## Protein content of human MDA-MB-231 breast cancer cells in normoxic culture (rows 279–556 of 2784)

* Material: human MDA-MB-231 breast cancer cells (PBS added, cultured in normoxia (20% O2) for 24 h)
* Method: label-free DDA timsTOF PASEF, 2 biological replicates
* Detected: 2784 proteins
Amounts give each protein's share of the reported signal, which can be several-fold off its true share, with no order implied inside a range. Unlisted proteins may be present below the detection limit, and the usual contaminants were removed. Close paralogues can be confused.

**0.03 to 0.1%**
ATP-binding cassette sub-family E member 1 (ABCE1) [P61221]; Acetyl-CoA acetyltransferase, mitochondrial (ACAT1) [P24752]; Aconitate hydratase, mitochondrial (ACO2) [Q99798]; Fatty acid CoA ligase Acsl3 (ACSL3) [O95573]; Long-chain-fatty-acid--CoA ligase 4 (ACSL4) [O60488]; Actin-related protein 3 (ACTR3) [P61158]; THO complex subunit 4 (ALYREF) [Q86V81]; DNA repair nuclease/redox regulator APEX1 (APEX1) [P27695]; Actin-related protein 2/3 complex subunit 1B (ARPC1B) [O15143]; Actin-related protein 2/3 complex subunit 4 (ARPC4) [P59998]; Sodium/potassium-transporting ATPase subunit beta-3 (ATP1B3) [P54709]; ATP synthase F(0) complex subunit k, mitochondrial (ATP5MK) [Q96IX5]; ATP synthase peripheral stalk subunit OSCP, mitochondrial (ATP5PO) [P48047]; B-cell receptor-associated protein 31 (BCAP31) [P51572]; Calcyclin-binding protein (CACYBP) [Q9HB71]; F-actin-capping protein subunit alpha-1 (CAPZA1) [P52907]; Carbonyl reductase [NADPH] 1 (CBR1) [P16152]; Chromobox protein homolog 3 (CBX3) [Q13185].
CCN family member 1 (CCN1) [O00622]; T-complex protein 1 subunit beta (CCT2) [P78371]; T-complex protein 1 subunit zeta (CCT6A) [P40227]; T-complex protein 1 subunit eta (CCT7) [Q99832]; CD59 glycoprotein (CD59) [P13987]; Hsp90 co-chaperone Cdc37 (CDC37) [Q16543]; Cyclin-dependent kinase 1 (CDK1) [P06493]; MICOS complex subunit MIC19 (CHCHD3) [Q9NX63]; Clathrin light chain A (CLTA) [P09496]; Cytosolic non-specific dipeptidase (CNDP2) [Q96KP4]; Coatomer subunit alpha (COPA) [P53621]; Coactosin-like protein (COTL1) [Q14019]; Cytochrome c oxidase subunit 4 isoform 1, mitochondrial (COX4I1) [P13073]; Copine-1 (CPNE1) [Q99829]; Cold shock domain-containing protein E1 (CSDE1) [O75534]; Exportin-2 (CSE1L) [P55060]; Cysteine and glycine-rich protein 1 (CSRP1) [P21291]; NADH-cytochrome b5 reductase 3 (CYB5R3) [P00387].
Dolichyl-diphosphooligosaccharide--protein glycosyltransferase subunit DAD1 (DAD1) [P61803]; Aspartate--tRNA ligase, cytoplasmic (DARS1) [P14868]; Spliceosome RNA helicase DDX39B (DDX39B) [Q13838]; ATP-dependent RNA helicase DDX3X (DDX3X/DDX3Y) [O00571]; Protein DEK (DEK) [P35659]; ATP-dependent RNA helicase DHX15 (DHX15) [O43143]; DNA (cytosine-5)-methyltransferase 1 (DNMT1) [P26358]; Destrin (DSTN) [P60981]; Deoxyuridine 5'-triphosphate nucleotidohydrolase, mitochondrial (DUT) [P33316]; Eukaryotic translation initiation factor 1A, X-chromosomal (EIF1AX/EIF1AY) [P47813]; Eukaryotic translation initiation factor 2 subunit 1 (EIF2S1) [P05198]; Eukaryotic translation initiation factor 2 subunit 2 (EIF2S2) [P20042]; Eukaryotic translation initiation factor 3 subunit A (EIF3A) [Q14152]; Eukaryotic translation initiation factor 3 subunit B (EIF3B) [P55884]; Eukaryotic translation initiation factor 3 subunit C (EIF3C/EIF3CL) [Q99613]; Bifunctional glutamate/proline--tRNA ligase (EPRS1) [P07814]; Erlin-1 (ERLIN1) [O75477]; Extended synaptotagmin-1 (ESYT1) [Q9BSJ8].
Fatty acid-binding protein 5 (FABP5) [Q01469]; Ubiquitin-like FUBI-ribosomal protein eS30 fusion protein (FAU) [P62861]; rRNA 2'-O-methyltransferase fibrillarin (FBL) [P22087]; Farnesyl pyrophosphate synthase (FDPS) [P14324]; Fibroblast growth factor-binding protein 3 (FGFBP3) [Q8TAT2]; Peptidyl-prolyl cis-trans isomerase FKBP1A (FKBP1A) [P62942]; Trifunctional purine biosynthetic protein adenosine-3 (GART) [P22102]; 1,4-alpha-glucan-branching enzyme (GBE1) [Q04446]; Lactoylglutathione lyase (GLO1) [Q04760]; Guanine nucleotide-binding protein G(s) subunit alpha isoforms short (GNAS) [P63092]; Guanine nucleotide-binding protein G(I)/G(S)/G(T) subunit beta-1 (GNB1) [P62873]; Glucose-6-phosphate isomerase (GPI) [P06744]; Glutathione synthetase (GSS) [P48637]; GTP-binding protein 4 (GTPBP4) [Q9BZE4]; Histone H1.0 (H1-0) [P07305]; Histone H2A type 1-C (H2AC6/H2AC25/H2AC4) [Q93077]; Histidine--tRNA ligase, cytoplasmic (HARS1) [P12081]; Hexokinase-1 (HK1) [P19367].
High mobility group protein B2 (HMGB2) [P26583]; Heterogeneous nuclear ribonucleoprotein A0 (HNRNPA0) [Q13151]; Heterogeneous nuclear ribonucleoprotein A/B (HNRNPAB) [Q99729]; Heterogeneous nuclear ribonucleoprotein H3 (HNRNPH3) [P31942]; Heterogeneous nuclear ribonucleoprotein R (HNRNPR) [O43390]; Putative heat shock protein HSP 90-beta 2 (HSP90AB2P) [Q58FF8]; Heat shock 70 kDa protein 1B (HSPA1B/HSPA1A) [P0DMV9]; Heat shock protein beta-1 (HSPB1) [P04792]; Isoleucine--tRNA ligase, mitochondrial (IARS2) [Q9NSE4]; Isocitrate dehydrogenase [NADP] cytoplasmic (IDH1) [O75874]; Integrin alpha-3 (ITGA3) [P26006]; Integrin alpha-6 (ITGA6) [P23229]; Lysine--tRNA ligase (KARS1) [Q15046]; Kinesin-1 heavy chain (KIF5B) [P33176]; Cytosol aminopeptidase (LAP3) [P28838]; Leucine--tRNA ligase, cytoplasmic (LARS1) [Q9P2J5]; LIM and SH3 domain protein 1 (LASP1) [Q14847]; Plastin-2 (LCP1) [P13796].
Vesicular integral-membrane protein VIP36 (LMAN2) [Q12907]; Microtubule-associated protein 1B (MAP1B) [P46821]; Microtubule-associated protein 4 (MAP4) [P27816]; Microtubule-associated protein RP/EB family member 1 (MAPRE1) [Q15691]; Cell surface glycoprotein MUC18 (MCAM) [P43121]; Proliferation marker protein Ki-67 (MKI67) [P46013]; Metallothionein-2 (MT2A/MT1X/MT1G/…) [P02795]; Mitochondrial carrier homolog 2 (MTCH2) [Q9Y6C9]; C-1-tetrahydrofolate synthase, cytoplasmic (MTHFD1) [P11586]; Unconventional myosin-Ic (MYO1C) [O00159]; Nascent polypeptide-associated complex subunit alpha (NACA) [Q13765]; N-acetylneuraminate-9-phosphate synthase (NANS) [Q9NR45]; Nucleosome assembly protein 1-like 1 (NAP1L1) [P55209]; Nucleosome assembly protein 1-like 4 (NAP1L4) [Q99733]; Asparagine--tRNA ligase, cytoplasmic (NARS1) [O43776]; Nucleolar and coiled-body phosphoprotein 1 (NOLC1) [Q14978]; Nucleolar protein 56 (NOP56) [O00567]; 5'-nucleotidase (NT5E) [P21589].
Nuclear migration protein nudC (NUDC) [Q9Y266]; ADP-sugar pyrophosphatase (NUDT5) [Q9UKK9]; Ornithine aminotransferase, mitochondrial (OAT) [P04181]; Obg-like ATPase 1 (OLA1) [Q9NTK5]; Proliferation-associated protein 2G4 (PA2G4) [Q9UQ80]; Polyadenylate-binding protein 4 (PABPC4) [Q13310]; Bifunctional phosphoribosylaminoimidazole carboxylase/phosphoribosylaminoimidazole succinocarboxamide synthetase (PAICS) [P22234]; Poly(rC)-binding protein 1 (PCBP1) [Q15365]; Phosphoribosylformylglycinamidine synthase (PFAS) [O15067]; ATP-dependent 6-phosphofructokinase, platelet type (PFKP) [Q01813]; Phosphoglucomutase-1 (PGM1) [P36871]; Purine nucleoside phosphorylase (PNP) [P00491]; POTE ankyrin domain family member J (POTEJ) [P0CG39]; Protein phosphatase 1G (PPM1G) [O15355]; Serine/threonine-protein phosphatase 2A 65 kDa regulatory subunit A alpha isoform (PPP2R1A) [P30153]; Peroxiredoxin-4 (PRDX4) [Q13162]; Protein arginine N-methyltransferase 1 (PRMT1) [Q99873]; Pre-mRNA-processing factor 19 (PRPF19) [Q9UMS4].
Proteasome subunit alpha type-1 (PSMA1) [P25786]; Proteasome subunit alpha type-3 (PSMA3) [P25788]; Proteasome subunit alpha type-4 (PSMA4) [P25789]; Proteasome subunit alpha type-5 (PSMA5) [P28066]; Proteasome subunit alpha type-7 (PSMA7) [O14818]; Proteasome subunit beta type-1 (PSMB1) [P20618]; Proteasome subunit beta type-4 (PSMB4) [P28070]; Proteasome subunit beta type-6 (PSMB6) [P28072]; 26S proteasome non-ATPase regulatory subunit 2 (PSMD2) [Q13200]; 26S proteasome non-ATPase regulatory subunit 3 (PSMD3) [O43242]; Glycogen phosphorylase, liver form (PYGL) [P06737]; Ras-related protein Rab-1A (RAB1A) [P62820]; Ras-related protein Rab-6A (RAB6A/RAB6B) [P20340]; Ras-related protein Rab-7a (RAB7A) [P51149]; Ran-specific GTPase-activating protein (RANBP1) [P43487]; Arginine--tRNA ligase, cytoplasmic (RARS1) [P54136]; Protein RCC2 (RCC2) [Q9P258]; Aminopeptidase B (RNPEP) [Q9H4A4].
Large ribosomal subunit protein uL14 (RPL23) [P62829]; Large ribosomal subunit protein eL24 (RPL24) [P83731]; Large ribosomal subunit protein uL15 (RPL27A) [P46776]; Large ribosomal subunit protein eL32 (RPL32) [P62910]; Large ribosomal subunit protein eL42 (RPL36A) [P83881]; Large ribosomal subunit protein eL43 (RPL37A) [P61513]; Large ribosomal subunit protein uL6 (RPL9) [P32969]; Large ribosomal subunit protein P2 (RPLP2) [P05387]; Small ribosomal subunit protein eS12 (RPS12) [P25398]; Small ribosomal subunit protein eS17 (RPS17) [P08708]; Small ribosomal subunit protein eS19 (RPS19) [P39019]; Small ribosomal subunit protein eS21 (RPS21) [P63220]; Small ribosomal subunit protein eS25 (RPS25) [P62851]; Small ribosomal subunit protein eS26 (RPS26/RPS26P11) [P62854]; Small ribosomal subunit protein eS27 (RPS27) [P42677]; Small ribosomal subunit protein uS14 (RPS29) [P62273]; Ribosome-binding protein 1 (RRBP1) [Q9P2E9]; Ribosomal L1 domain-containing protein 1 (RSL1D1) [O76021].
RuvB-like 2 (RUVBL2) [Q9Y230]; Succinate dehydrogenase [ubiquinone] flavoprotein subunit, mitochondrial (SDHA) [P31040]; SERPINE1 mRNA-binding protein 1 (SERBP1) [Q8NC51]; Sideroflexin-3 (SFXN3) [Q9BWM7]; SH3 domain-binding glutamic acid-rich-like protein 3 (SH3BGRL3) [Q9H299]; SWI/SNF-related matrix-associated actin-dependent regulator of chromatin subfamily A member 5 (SMARCA5) [O60264]; Staphylococcal nuclease domain-containing protein 1 (SND1) [Q7KZF4]; U5 small nuclear ribonucleoprotein 200 kDa helicase (SNRNP200) [O75643]; U1 small nuclear ribonucleoprotein 70 kDa (SNRNP70) [P08621]; Superoxide dismutase [Cu-Zn] (SOD1) [P00441]; Signal recognition particle 14 kDa protein (SRP14) [P37108]; Serine/arginine-rich splicing factor 7 (SRSF7) [Q16629]; Serine/arginine-rich splicing factor 9 (SRSF9) [Q13242]; Lupus La protein (SSB) [P05455]; Single-stranded DNA-binding protein, mitochondrial (SSBP1) [Q04837]; Stathmin (STMN1) [P16949]; Serine-threonine kinase receptor-associated protein (STRAP) [Q9Y3F4]; Transcription factor A, mitochondrial (TFAM) [Q00059].
Protein-glutamine gamma-glutamyltransferase 2 (TGM2) [P21980]; Transmembrane emp24 domain-containing protein 10 (TMED10) [P49755]; Thioredoxin-related transmembrane protein 1 (TMX1) [Q9H3N1]; Translationally-controlled tumor protein (TPT1) [P13693]; Transformer-2 protein homolog beta (TRA2B) [P62995]; Elongation factor Tu, mitochondrial (TUFM) [P49411]; Thioredoxin domain-containing protein 17 (TXNDC17) [Q9BRA2]; Ubiquitin-like modifier-activating enzyme 1 (UBA1) [P22314]; Ubiquitin-conjugating enzyme E2 N (UBE2N) [P61088]; Cytochrome b-c1 complex subunit 1, mitochondrial (UQCRC1) [P31930]; Cytochrome b-c1 complex subunit 2, mitochondrial (UQCRC2) [P22695]; Non-selective voltage-gated ion channel VDAC3 (VDAC3) [Q9Y277]; 14-3-3 protein gamma (YWHAG) [P61981]; 14-3-3 protein eta (YWHAH) [Q04917].

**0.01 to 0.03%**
Medium-chain specific acyl-CoA dehydrogenase, mitochondrial (ACADM) [P11310]; Acidic leucine-rich nuclear phosphoprotein 32 family member A (ANP32A) [P39687]; AP-2 complex subunit beta (AP2B1) [P63010]; Coatomer subunit delta (ARCN1) [P48444]; Rho GDP-dissociation inhibitor 2 (ARHGDIB) [P52566]; ATP synthase F(1) complex subunit gamma, mitochondrial (ATP5F1C) [P36542]; Brain acid soluble protein 1 (BASP1) [P80723]; Basigin (BSG) [P35613]; Cell division control protein 42 homolog (CDC42) [P60953]; Coatomer subunit beta' (COPB2) [P35606]; Cytochrome c oxidase subunit 6C (COX6C) [P09669]; Copine-3 (CPNE3) [O75131]; Citrate synthase, mitochondrial (CS) [O75390]; Cytochrome c1, heme protein, mitochondrial (CYC1) [P08574]; Cytochrome c (CYCS) [P99999]; N(G),N(G)-dimethylarginine dimethylaminohydrolase 1 (DDAH1) [O94760].
Probable ATP-dependent RNA helicase DDX27 (DDX27) [Q96GQ7]; ATP-dependent RNA helicase DHX30 (DHX30) [Q7L2E3]; Dihydrolipoyl dehydrogenase, mitochondrial (DLD) [P09622]; Cytoplasmic dynein 2 heavy chain 1 (DYNC2H1) [Q8NCM8]; Dynein light chain 1, cytoplasmic (DYNLL1) [P63167]; 116 kDa U5 small nuclear ribonucleoprotein component (EFTUD2) [Q15029]; Epidermal growth factor receptor (EGFR) [P00533]; Eukaryotic translation initiation factor 4 gamma 1 (EIF4G1) [Q04637]; Eukaryotic translation initiation factor 5B (EIF5B) [O60841]; Ephrin type-A receptor 2 (EPHA2) [P29317]; S-formylglutathione hydrolase (ESD) [P10768]; Flap endonuclease 1 (FEN1) [P39748]; Fumarate hydratase, mitochondrial (FH) [P07954]; Peptidyl-prolyl cis-trans isomerase FKBP4 (FKBP4) [Q02790]; pre-rRNA 2'-O-ribose RNA methyltransferase FTSJ3 (FTSJ3) [Q8IY81]; Ras GTPase-activating protein-binding protein 1 (G3BP1) [Q13283].
Glutamine--fructose-6-phosphate aminotransferase [isomerizing] 2 (GFPT2) [O94808]; GMP reductase 2 (GMPR2) [Q9P2T1]; Guanine nucleotide-binding protein G(i) subunit alpha-2 (GNAI2) [P04899]; Aspartate aminotransferase, cytoplasmic (GOT1) [P17174]; Hepatoma-derived growth factor (HDGF) [P51858]; Peroxisomal multifunctional enzyme type 2 (HSD17B4) [P51659]; Hypoxia up-regulated protein 1 (HYOU1) [Q9Y4L1]; Membrane-bound acylglycerophosphatidylinositol O-acyltransferase MBOAT7 (MBOAT7) [Q96N66]; Cytochrome c oxidase subunit 2 (MT-CO2) [P00403]; Protein LYRIC (MTDH) [Q86UE4]; Nicotinamide phosphoribosyltransferase (NAMPT) [P43490]; Nuclear autoantigenic sperm protein (NASP) [P49321]; RNA cytidine acetyltransferase (NAT10) [Q9H0A0]; Neutral cholesterol ester hydrolase 1 (NCEH1) [Q6PIU2]; Cytochrome c oxidase subunit NDUFA4 (NDUFA4) [O00483]; Ubiquitin-like protein NEDD8 (NEDD8) [Q15843].
Nucleolar protein 58 (NOP58) [Q9Y2X3]; Puromycin-sensitive aminopeptidase (NPEPPS) [P55786]; Polyadenylate-binding protein 2 (PABPN1) [Q86U42]; Platelet-activating factor acetylhydrolase IB subunit beta (PAFAH1B1) [P43034]; Poly(rC)-binding protein 2 (PCBP2/PCBP3) [Q15366]; 6-phosphogluconolactonase (PGLS) [O95336]; Thioredoxin-dependent peroxide reductase, mitochondrial (PRDX3) [P30048]; Pre-mRNA-processing-splicing factor 8 (PRPF8) [Q6P2Q9]; 26S proteasome regulatory subunit 7 (PSMC2) [P35998]; Prostaglandin E synthase 3 (PTGES3) [Q15185]; Ras-related protein Rab-14 (RAB14) [P61106]; Ras-related C3 botulinum toxin substrate 1 (RAC1) [P63000]; Ras-related protein Rap-1b (RAP1B/RAP1BL) [P61224]; Histone-binding protein RBBP4 (RBBP4) [Q09028]; Small ribosomal subunit protein eS10 (RPS10) [P46783]; RuvB-like 1 (RUVBL1) [Q9Y265].
Scaffold attachment factor B2 (SAFB2) [Q14151]; Serpin H1 (SERPINH1) [P50454]; Splicing factor 3B subunit 2 (SF3B2) [Q13435]; Large neutral amino acids transporter small subunit 1 (SLC7A5) [Q01650]; Serine/arginine-rich splicing factor 2 (SRSF2) [Q01130]; Translocon-associated protein subunit delta (SSR4) [P51571]; Stomatin-like protein 2, mitochondrial (STOML2) [Q9UJZ1]; TATA-binding protein-associated factor 2N (TAF15) [Q92804]; Transgelin-2 (TAGLN2) [P37802]; Thimet oligopeptidase (THOP1) [P52888]; Transmembrane 9 superfamily member 3 (TM9SF3) [Q9HD45]; Voltage-gated monoatomic cation channel TMEM109 (TMEM109) [Q9BVC6]; Transmembrane protein 43 (TMEM43) [Q9BTV4]; Tropomyosin alpha-3 chain (TPM3) [P06753]; Nucleoprotein TPR (TPR) [P12270]; Tubulin alpha-4A chain (TUBA4A) [P68366].
Thioredoxin-like protein 1 (TXNL1) [O43396]; Thioredoxin reductase 1, cytoplasmic (TXNRD1) [Q16881]; Vesicle-associated membrane protein-associated protein B/C (VAPB) [O95292]; Valine--tRNA ligase (VARS1) [P26640].